Human BxPC-3 pancreatic cancer cells treated with the RAD51-binding peptide myr-BRC4 versus untreated cells

RAD51 is the recombinase at the centre of homologous recombination, the main error-free pathway for repairing DNA double-strand breaks, and BRCA2 loads it onto DNA through its BRC repeats. myr-BRC4 is a cell-permeable, myristoylated peptide copied from the fourth BRC repeat of BRCA2. It binds RAD51 tightly and blocks this interaction, which is meant to cripple homologous recombination and make cancer cells more sensitive to PARP inhibitors. BxPC-3 pancreatic carcinoma cells were exposed to 5 µM myr-BRC4 for 24 hours in serum-deprived medium and compared with cells kept in the same medium without peptide.

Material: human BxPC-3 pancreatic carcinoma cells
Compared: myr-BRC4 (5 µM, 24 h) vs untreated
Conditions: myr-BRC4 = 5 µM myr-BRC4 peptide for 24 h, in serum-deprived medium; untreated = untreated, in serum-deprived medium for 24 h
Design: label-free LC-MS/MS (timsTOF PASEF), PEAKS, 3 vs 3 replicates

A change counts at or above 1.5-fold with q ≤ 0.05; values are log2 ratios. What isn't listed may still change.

Of 3210 proteins compared, 1 was higher and 4 lower in “myr-BRC4” than in “untreated”.

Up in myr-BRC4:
gene_name	name	log2_ratio
MT2A	Metallothionein-2	+2.2

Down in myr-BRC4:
symbol	protein_name	log2_ratio
RPA3	Replication protein A 14 kDa subunit	-2.3
DBI	Acyl-CoA-binding protein	-1.9
YBX1	Y-box-binding protein 1	-1.2
MKI67	Proliferation marker protein Ki-67	-0.9

Very few proteins change. The clearest drop is in RPA3, the smallest subunit of replication protein A, which coats single-stranded DNA during replication and repair. Lower Ki-67 (MKI67) points to reduced proliferation, and metallothionein-2 (MT2A), a stress-responsive metal-binding protein, rises.